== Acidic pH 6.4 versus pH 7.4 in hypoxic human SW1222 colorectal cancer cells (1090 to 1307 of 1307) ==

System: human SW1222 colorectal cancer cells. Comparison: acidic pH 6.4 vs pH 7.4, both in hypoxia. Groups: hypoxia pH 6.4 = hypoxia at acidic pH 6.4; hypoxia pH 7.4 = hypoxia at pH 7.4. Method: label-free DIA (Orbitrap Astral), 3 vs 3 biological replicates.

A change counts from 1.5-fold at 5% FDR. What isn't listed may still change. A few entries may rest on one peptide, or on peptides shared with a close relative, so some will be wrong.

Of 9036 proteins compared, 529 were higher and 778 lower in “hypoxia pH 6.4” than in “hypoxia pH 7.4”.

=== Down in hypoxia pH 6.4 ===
• RFWD3 (E3 ubiquitin-protein ligase RFWD3) [Q6PCD5]: 1.7x, 3/3 agree
• IFT88 (Intraflagellar transport protein 88 homolog) [Q13099]: 1.7x, 3/3 agree
• TTK (Dual specificity protein kinase TTK) [P33981]: 1.7x, 3/3 agree
• IRF2BP1 (Interferon regulatory factor 2-binding protein 1) [Q8IU81]: 1.7x, 3/3 agree
• GAL3ST2 (Galactose-3-O-sulfotransferase 2) [Q9H3Q3]: 1.7x, 3/3 agree
• DNAJC15 (DnaJ homolog subfamily C member 15) [Q9Y5T4]: 1.7x, 3/3 agree
• UBE2H (Ubiquitin-conjugating enzyme E2 H) [P62256]: 1.7x, 3/3 agree
• PARP12 (Protein mono-ADP-ribosyltransferase PARP12) [Q9H0J9]: 1.7x, 3/3 agree
• NFU1 (NFU1 iron-sulfur cluster scaffold homolog, mitochondrial) [Q9UMS0]: 1.7x, 3/3 agree
• NSL1 (Kinetochore-associated protein NSL1 homolog) [Q96IY1]: 1.7x, 3/3 agree
• IRF2BP2 (Interferon regulatory factor 2-binding protein 2) [Q7Z5L9]: 1.7x, 3/3 agree
• RLF (Zinc finger protein Rlf) [Q13129]: 1.7x, 3/3 agree
• ITGB1BP1 (Integrin beta-1-binding protein 1) [O14713]: 1.7x, 3/3 agree
• NOSIP (Nitric oxide synthase-interacting protein) [Q9Y314]: 1.7x, 3/3 agree
• SETDB1 (Histone-lysine N-methyltransferase SETDB1) [Q15047]: 1.7x, 3/3 agree
• KDM5D (Lysine-specific demethylase 5D) [Q9BY66]: 1.7x, 3/3 agree
• RAI1 (Retinoic acid-induced protein 1) [Q7Z5J4]: 1.7x, 3/3 agree
• ABO (Histo-blood group ABO system transferase) [P16442]: 1.7x, 3/3 agree
• NEK4 (Serine/threonine-protein kinase Nek4) [P51957]: 1.7x, 3/3 agree
• L1RE1 (LINE-1 retrotransposable element ORF1 protein) [Q9UN81]: 1.7x, 3/3 agree
• CD46 (Membrane cofactor protein) [P15529]: 1.7x, 3/3 agree
• ZC2HC1A (Zinc finger C2HC domain-containing protein 1A) [Q96GY0]: 1.7x, 3/3 agree
• NMRAL1 (NmrA-like family domain-containing protein 1) [Q9HBL8]: 1.7x, 3/3 agree
• FBXL14 (F-box/LRR-repeat protein 14) [Q8N1E6]: 1.7x, 2/2 agree
• CEP95 (Centrosomal protein of 95 kDa) [Q96GE4]: 1.7x, 3/3 agree
• BCOR (BCL-6 corepressor) [Q6W2J9]: 1.7x, 3/3 agree
• CDK1 (Cyclin-dependent kinase 1) [P06493]: 1.7x, 3/3 agree
• PYGO2 (Pygopus homolog 2) [Q9BRQ0]: 1.7x, 3/3 agree
• TCF7L2 (Transcription factor 7-like 2) [Q9NQB0]: 1.7x, 3/3 agree
• AMMECR1 (Nuclear protein AMMECR1) [Q9Y4X0]: 1.7x, 3/3 agree
• PCNT (Pericentrin) [O95613]: 1.7x, 3/3 agree
• TEDC2 (Tubulin epsilon and delta complex protein 2) [Q7L2K0]: 1.7x, 3/3 agree
• CDC45 (Cell division control protein 45 homolog) [O75419]: 1.7x, 3/3 agree
• ZFYVE16 (Zinc finger FYVE domain-containing protein 16) [Q7Z3T8]: 1.7x, 3/3 agree
• CDC123 (Translation initiation factor eIF2 assembly protein) [O75794]: 1.7x, 3/3 agree
• PCNA (Proliferating cell nuclear antigen) [P12004]: 1.7x, 3/3 agree
• WRAP53 (Telomerase Cajal body protein 1) [Q9BUR4]: 1.7x, 3/3 agree
• CCDC137 (Coiled-coil domain-containing protein 137) [Q6PK04]: 1.7x, 3/3 agree
• MRTFB (Myocardin-related transcription factor B) [Q9ULH7]: 1.6x, 3/3 agree
• MOCS2 (Molybdopterin synthase catalytic subunit) [O96007]: 1.6x, 3/3 agree
• PIAS2 (E3 SUMO-protein ligase PIAS2) [O75928]: 1.6x, 3/3 agree
• TRMT112 (Multifunctional methyltransferase subunit TRM112-like protein) [Q9UI30]: 1.6x, 3/3 agree
• TRUB1 (Pseudouridylate synthase TRUB1) [Q8WWH5]: 1.6x, 3/3 agree
• WWP2 (NEDD4-like E3 ubiquitin-protein ligase WWP2) [O00308]: 1.6x, 3/3 agree
• LTV1 (Protein LTV1 homolog) [Q96GA3]: 1.6x, 3/3 agree
• AURKA (Aurora kinase A) [O14965]: 1.6x, 3/3 agree
• EXPH5 (Exophilin-5) [Q8NEV8]: 1.6x, 3/3 agree
• KDM4A (Lysine-specific demethylase 4A) [O75164]: 1.6x, 3/3 agree
• MPP1 (55 kDa erythrocyte membrane protein) [Q00013]: 1.6x, 3/3 agree
• FANCG (Fanconi anemia group G protein) [O15287]: 1.6x, 3/3 agree
• TBX3 (T-box transcription factor TBX3) [O15119]: 1.6x, 3/3 agree
• KATNIP (Katanin-interacting protein) [O60303]: 1.6x, 3/3 agree
• CRIP1 (Cysteine-rich protein 1) [P50238]: 1.6x, 3/3 agree
• CNPY4 (Protein canopy homolog 4) [Q8N129]: 1.6x, 3/3 agree
• CEP55 (Centrosomal protein of 55 kDa) [Q53EZ4]: 1.6x, 3/3 agree
• TXNDC15 (Thioredoxin domain-containing protein 15) [Q96J42]: 1.6x, 3/3 agree
• HMCES (Abasic site processing protein HMCES) [Q96FZ2]: 1.6x, 3/3 agree
• ASNS (Asparagine synthetase [glutamine-hydrolyzing]) [P08243]: 1.6x, 3/3 agree
• WRN (Bifunctional 3'-5' exonuclease/ATP-dependent helicase WRN) [Q14191]: 1.6x, 3/3 agree
• RPF1 (Ribosome production factor 1) [Q9H9Y2]: 1.6x, 3/3 agree
• PREPL (Prolyl endopeptidase-like) [Q4J6C6]: 1.6x, 3/3 agree
• OCIAD2 (OCIA domain-containing protein 2) [Q56VL3]: 1.6x, 3/3 agree
• ZBTB24 (Zinc finger and BTB domain-containing protein 24) [O43167]: 1.6x, 3/3 agree
• MANBA (Beta-mannosidase) [O00462]: 1.6x, 3/3 agree
• MYO10 (Unconventional myosin-X) [Q9HD67]: 1.6x, 3/3 agree
• GRSF1 (G-rich sequence factor 1) [Q12849]: 1.6x, 3/3 agree
• FRA10AC1 (Protein FRA10AC1) [Q70Z53]: 1.6x, 3/3 agree
• NSUN6 (tRNA (cytosine(72)-C(5))-methyltransferase NSUN6) [Q8TEA1]: 1.6x, 3/3 agree
• GBE1 (1,4-alpha-glucan-branching enzyme) [Q04446]: 1.6x, 3/3 agree
• CCDC77 (Coiled-coil domain-containing protein 77) [Q9BR77]: 1.6x, 3/3 agree
• ICE2 (Little elongation complex subunit 2) [Q659A1]: 1.6x, 3/3 agree
• MERTK (Tyrosine-protein kinase Mer) [Q12866]: 1.6x, 3/3 agree
• USP30 (Ubiquitin carboxyl-terminal hydrolase 30) [Q70CQ3]: 1.6x, 3/3 agree
• TSR2 (Pre-rRNA-processing protein TSR2 homolog) [Q969E8]: 1.6x, 3/3 agree
• PRC1 (Protein regulator of cytokinesis 1) [O43663]: 1.6x, 3/3 agree
• ZNF281 (Zinc finger protein 281) [Q9Y2X9]: 1.6x, 3/3 agree
• EPHB3 (Ephrin type-B receptor 3) [P54753]: 1.6x, 3/3 agree
• NELL2 (Protein kinase C-binding protein NELL2) [Q99435]: 1.6x, 3/3 agree
• MAT2A (S-adenosylmethionine synthase isoform type-2) [P31153]: 1.6x, 3/3 agree
• FLCN (Folliculin) [Q8NFG4]: 1.6x, 3/3 agree
• TAPBPL (Tapasin-related protein) [Q9BX59]: 1.6x, 3/3 agree
• ZNF280D (Zinc finger protein 280D) [Q6N043]: 1.6x, 3/3 agree
• PRODH (Proline dehydrogenase 1, mitochondrial) [O43272]: 1.6x, 3/3 agree
• ARL14EP (ARL14 effector protein) [Q8N8R7]: 1.6x, 3/3 agree
• CPNE7 (Copine-7) [Q9UBL6]: 1.6x, 3/3 agree
• SPECC1L (Cytospin-A) [Q69YQ0]: 1.6x, 3/3 agree
• POLR1A (DNA-directed RNA polymerase I subunit RPA1) [O95602]: 1.6x, 3/3 agree
• FBXO42 (F-box only protein 42) [Q6P3S6]: 1.6x, 3/3 agree
• PEX3 (Peroxisomal biogenesis factor 3) [P56589]: 1.6x, 3/3 agree
• DUSP11 (RNA/RNP complex-1-interacting phosphatase) [O75319]: 1.6x, 3/3 agree
• EYA3 (Protein phosphatase EYA3) [Q99504]: 1.6x, 3/3 agree
• ZMYM4 (Zinc finger MYM-type protein 4) [Q5VZL5]: 1.6x, 3/3 agree
• CTDSPL (CTD small phosphatase-like protein) [O15194]: 1.6x, 3/3 agree
• MELTF (Melanotransferrin) [P08582]: 1.6x, 3/3 agree
• CENPU (Centromere protein U) [Q71F23]: 1.6x, 3/3 agree
• SNUPN (Snurportin-1) [O95149]: 1.6x, 3/3 agree
• THAP11 (THAP domain-containing protein 11) [Q96EK4]: 1.6x, 3/3 agree
• TONSL (Tonsoku-like protein) [Q96HA7]: 1.6x, 3/3 agree
• KBTBD7 (Kelch repeat and BTB domain-containing protein 7) [Q8WVZ9]: 1.6x, 3/3 agree
• GAS2L3 (GAS2-like protein 3) [Q86XJ1]: 1.6x, 3/3 agree
• TGFBI (Transforming growth factor-beta-induced protein ig-h3) [Q15582]: 1.6x, 3/3 agree
• CETN3 (Centrin-3) [O15182]: 1.6x, 3/3 agree
• RMI1 (RecQ-mediated genome instability protein 1) [Q9H9A7]: 1.6x, 3/3 agree
• RIN2 (Ras and Rab interactor 2) [Q8WYP3]: 1.6x, 3/3 agree
• MAD2L2 (Mitotic spindle assembly checkpoint protein MAD2B) [Q9UI95]: 1.6x, 3/3 agree
• KLHDC2 (Kelch domain-containing protein 2) [Q9Y2U9]: 1.6x, 3/3 agree
• HAUS8 (HAUS augmin-like complex subunit 8) [Q9BT25]: 1.6x, 3/3 agree
• NCAPH2 (Condensin-2 complex subunit H2) [Q6IBW4]: 1.6x, 3/3 agree
• TRIM32 (E3 ubiquitin-protein ligase TRIM32) [Q13049]: 1.6x, 3/3 agree
• ADCY3 (Adenylate cyclase type 3) [O60266]: 1.6x, 3/3 agree
• UBE3D (E3 ubiquitin-protein ligase E3D) [Q7Z6J8]: 1.6x, 3/3 agree
• CDT1 (DNA replication factor Cdt1) [Q9H211]: 1.6x, 3/3 agree
• RAB3A (Ras-related protein Rab-3A) [P20336]: 1.6x, 3/3 agree
• DDX43 (Probable ATP-dependent RNA helicase DDX43) [Q9NXZ2]: 1.6x, 3/3 agree
• PHF3 (PHD finger protein 3) [Q92576]: 1.6x, 3/3 agree
• CIT (Citron Rho-interacting kinase) [O14578]: 1.6x, 3/3 agree
• PTCD1 (Pentatricopeptide repeat-containing protein 1, mitochondrial) [O75127]: 1.6x, 3/3 agree
• GNL3L (Guanine nucleotide-binding protein-like 3-like protein) [Q9NVN8]: 1.6x, 3/3 agree
• PASK (PAS domain-containing serine/threonine-protein kinase) [Q96RG2]: 1.6x, 3/3 agree
• POLE2 (DNA polymerase epsilon subunit 2) [P56282]: 1.6x, 3/3 agree
• MAP7D3 (MAP7 domain-containing protein 3) [Q8IWC1]: 1.6x, 3/3 agree
• POLR2C (DNA-directed RNA polymerase II subunit RPB3) [P19387]: 1.6x, 3/3 agree
• MAP7D1 (MAP7 domain-containing protein 1) [Q3KQU3]: 1.6x, 3/3 agree
• MTO1 (5-taurinomethyluridine-[tRNA] synthase subunit MTO1, mitochondrial) [Q9Y2Z2]: 1.6x, 3/3 agree
• TNRC6B (Trinucleotide repeat-containing gene 6B protein) [Q9UPQ9]: 1.6x, 3/3 agree
• INTS3 (Integrator complex subunit 3) [Q68E01]: 1.6x, 3/3 agree
• NSD3 (Histone-lysine N-methyltransferase NSD3) [Q9BZ95]: 1.6x, 3/3 agree
• TEX264 (Testis-expressed protein 264) [Q9Y6I9]: 1.6x, 3/3 agree
• ALKBH4 (Alpha-ketoglutarate-dependent dioxygenase alkB homolog 4) [Q9NXW9]: 1.6x, 3/3 agree
• FBXO4 (F-box only protein 4) [Q9UKT5]: 1.6x, 3/3 agree
• CSTF2T (Cleavage stimulation factor subunit 2 tau variant) [Q9H0L4]: 1.6x, 3/3 agree
• VMA21 (Vacuolar ATPase assembly integral membrane protein VMA21) [Q3ZAQ7]: 1.6x, 3/3 agree
• BMP2K (BMP-2-inducible protein kinase) [Q9NSY1]: 1.6x, 3/3 agree
• LZTS2 (Leucine zipper putative tumor suppressor 2) [Q9BRK4]: 1.6x, 3/3 agree
• ARNT (Aryl hydrocarbon receptor nuclear translocator) [P27540]: 1.6x, 3/3 agree
• STAU2 (Double-stranded RNA-binding protein Staufen homolog 2) [Q9NUL3]: 1.6x, 3/3 agree
• TOP2A (DNA topoisomerase 2-alpha) [P11388]: 1.6x, 3/3 agree
• C1orf198 (Uncharacterized protein C1orf198) [Q9H425]: 1.6x, 3/3 agree
• ETV6 (Transcription factor ETV6) [P41212]: 1.6x, 3/3 agree
• FANCI (Fanconi anemia group I protein) [Q9NVI1]: 1.6x, 3/3 agree
• MFSD8 (Major facilitator superfamily domain-containing protein 8) [Q8NHS3]: 1.6x, 3/3 agree
• TRAF3IP2 (E3 ubiquitin ligase TRAF3IP2) [O43734]: 1.6x, 3/3 agree
• SMYD3 (Histone-lysine N-methyltransferase SMYD3) [Q9H7B4]: 1.6x, 3/3 agree
• PFKFB4 (6-phosphofructo-2-kinase/fructose-2,6-bisphosphatase 4) [Q16877]: 1.6x, 3/3 agree
• BCKDK (Branched-chain alpha-ketoacid dehydrogenase kinase) [O14874]: 1.6x, 3/3 agree
• MTERF3 (Transcription termination factor 3, mitochondrial) [Q96E29]: 1.6x, 3/3 agree
• DDIT4 (DNA damage-inducible transcript 4 protein) [Q9NX09]: 1.6x, 3/3 agree
• DUSP9 (Dual specificity protein phosphatase 9) [Q99956]: 1.6x, 3/3 agree
• FPGS (Folylpolyglutamate synthase, mitochondrial) [Q05932]: 1.6x, 3/3 agree
• GPN3 (GPN-loop GTPase 3) [Q9UHW5]: 1.6x, 3/3 agree
• FSD1L (FSD1-like protein) [Q9BXM9]: 1.6x, 3/3 agree
• BUD31 (Protein BUD31 homolog) [P41223]: 1.6x, 3/3 agree
• AAMP (Angio-associated migratory cell protein) [Q13685]: 1.6x, 3/3 agree
• DUS2 (tRNA-dihydrouridine(20) synthase [NAD(P)+]-like) [Q9NX74]: 1.6x, 3/3 agree
• GOLGA1 (Golgin subfamily A member 1) [Q92805]: 1.6x, 3/3 agree
• SHCBP1 (SHC SH2 domain-binding protein 1) [Q8NEM2]: 1.6x, 3/3 agree
• PITX2 (Pituitary homeobox 2) [Q99697]: 1.6x, 3/3 agree
• KLHL12 (Kelch-like protein 12) [Q53G59]: 1.6x, 3/3 agree
• CIP2A (Protein CIP2A) [Q8TCG1]: 1.6x, 3/3 agree
• ATP2C2 (Calcium-transporting ATPase type 2C member 2) [O75185]: 1.6x, 3/3 agree
• CEMIP (Cell migration-inducing and hyaluronan-binding protein) [Q8WUJ3]: 1.6x, 3/3 agree
• USP42 (Ubiquitin carboxyl-terminal hydrolase 42) [Q9H9J4]: 1.6x, 3/3 agree
• PKN1 (Serine/threonine-protein kinase N1) [Q16512]: 1.6x, 3/3 agree
• NCDN (Neurochondrin) [Q9UBB6]: 1.5x, 3/3 agree
• MLLT1 (Protein ENL) [Q03111]: 1.5x, 3/3 agree
• YAP1 (Transcriptional coactivator YAP1) [P46937]: 1.5x, 3/3 agree
• HAUS7 (HAUS augmin-like complex subunit 7) [Q99871]: 1.5x, 3/3 agree
• MND1 (Meiotic nuclear division protein 1 homolog) [Q9BWT6]: 1.5x, 3/3 agree
• EED (Polycomb protein EED) [O75530]: 1.5x, 3/3 agree
• SYTL2 (Synaptotagmin-like protein 2) [Q9HCH5]: 1.5x, 3/3 agree
• HEATR3 (HEAT repeat-containing protein 3) [Q7Z4Q2]: 1.5x, 3/3 agree
• SURF6 (Surfeit locus protein 6) [O75683]: 1.5x, 3/3 agree
• UBE2E3 (Ubiquitin-conjugating enzyme E2 E3) [Q969T4]: 1.5x, 3/3 agree
• CALCOCO2 (Calcium-binding and coiled-coil domain-containing protein 2) [Q13137]: 1.5x, 3/3 agree
• MUTYH (Adenine DNA glycosylase) [Q9UIF7]: 1.5x, 3/3 agree
• KPTN (KICSTOR complex protein kaptin) [Q9Y664]: 1.5x, 3/3 agree
• VKORC1 (Vitamin K epoxide reductase complex subunit 1) [Q9BQB6]: 1.5x, 3/3 agree
• LIMK2 (LIM domain kinase 2) [P53671]: 1.5x, 3/3 agree
• CDK6 (Cyclin-dependent kinase 6) [Q00534]: 1.5x, 3/3 agree
• ST14 (Suppressor of tumorigenicity 14 protein) [Q9Y5Y6]: 1.5x, 3/3 agree
• PMS1 (PMS1 protein homolog 1) [P54277]: 1.5x, 3/3 agree
• GOPC (Golgi-associated PDZ and coiled-coil motif-containing protein) [Q9HD26]: 1.5x, 3/3 agree
• TOX4 (TOX high mobility group box family member 4) [O94842]: 1.5x, 3/3 agree
• VDR (Vitamin D3 receptor) [P11473]: 1.5x, 3/3 agree
• NRDC (Nardilysin) [O43847]: 1.5x, 3/3 agree
• PLEKHG4 (Puratrophin-1) [Q58EX7]: 1.5x, 3/3 agree
• METTL2B (tRNA N(3)-cytidine methyltransferase METTL2B) [Q6P1Q9]: 1.5x, 3/3 agree
• DIPK2A (Divergent protein kinase domain 2A) [Q8NDZ4]: 1.5x, 3/3 agree
• HOMEZ (Homeobox and leucine zipper protein Homez) [Q8IX15]: 1.5x, 3/3 agree
• PPP1R10 (Serine/threonine-protein phosphatase 1 regulatory subunit 10) [Q96QC0]: 1.5x, 3/3 agree
• ZNF544 (Zinc finger protein 544) [Q6NX49]: 1.5x, 3/3 agree
• FAM111A (Serine protease FAM111A) [Q96PZ2]: 1.5x, 3/3 agree
• PAM (Peptidyl-glycine alpha-amidating monooxygenase) [P19021]: 1.5x, 3/3 agree
• CEP290 (Centrosomal protein of 290 kDa) [O15078]: 1.5x, 3/3 agree
• CENPQ (Centromere protein Q) [Q7L2Z9]: 1.5x, 3/3 agree
• FKBP9 (Peptidyl-prolyl cis-trans isomerase FKBP9) [O95302]: 1.5x, 3/3 agree
• PKMYT1 (Membrane-associated tyrosine- and threonine-specific cdc2-inhibitory kinase) [Q99640]: 1.5x, 3/3 agree
• CHKA (Choline kinase alpha) [P35790]: 1.5x, 3/3 agree
• AMBRA1 (Activating molecule in BECN1-regulated autophagy protein 1) [Q9C0C7]: 1.5x, 3/3 agree
• SCARB1 (Scavenger receptor class B member 1) [Q8WTV0]: 1.5x, 3/3 agree
• SUZ12 (Polycomb protein SUZ12) [Q15022]: 1.5x, 3/3 agree
• POLR2E (DNA-directed RNA polymerases I, II, and III subunit RPABC1) [P19388]: 1.5x, 3/3 agree
• KEAP1 (Kelch-like ECH-associated protein 1) [Q14145]: 1.5x, 3/3 agree
• LRIF1 (Ligand-dependent nuclear receptor-interacting factor 1) [Q5T3J3]: 1.5x, 3/3 agree
• RB1 (Retinoblastoma-associated protein) [P06400]: 1.5x, 3/3 agree
• PUS7L (Pseudouridylate synthase PUS7L) [Q9H0K6]: 1.5x, 3/3 agree
• AASDH (Beta-alanine-activating enzyme) [Q4L235]: 1.5x, 3/3 agree
• ZFYVE9 (Zinc finger FYVE domain-containing protein 9) [O95405]: 1.5x, 3/3 agree
• CHPF (Chondroitin sulfate synthase 2) [Q8IZ52]: 1.5x, 3/3 agree
• PLCH1 (1-phosphatidylinositol 4,5-bisphosphate phosphodiesterase eta-1) [Q4KWH8]: 1.5x, 3/3 agree
• ISCA1 (Iron-sulfur cluster assembly 1 homolog, mitochondrial) [Q9BUE6]: 1.5x, 3/3 agree
• RPL7L1 (Ribosomal protein uL30-like) [Q6DKI1]: 1.5x, 3/3 agree
• KRIT1 (Krev interaction trapped protein 1) [O00522]: 1.5x, 3/3 agree
• SMAP2 (Stromal membrane-associated protein 2) [Q8WU79]: 1.5x, 3/3 agree
• NUDT16 (U8 snoRNA-decapping enzyme) [Q96DE0]: 1.5x, 3/3 agree
• STARD7 (StAR-related lipid transfer protein 7, mitochondrial) [Q9NQZ5]: 1.5x, 3/3 agree
• TXLNA (Alpha-taxilin) [P40222]: 1.5x, 3/3 agree
• LEO1 (RNA polymerase-associated protein LEO1) [Q8WVC0]: 1.5x, 3/3 agree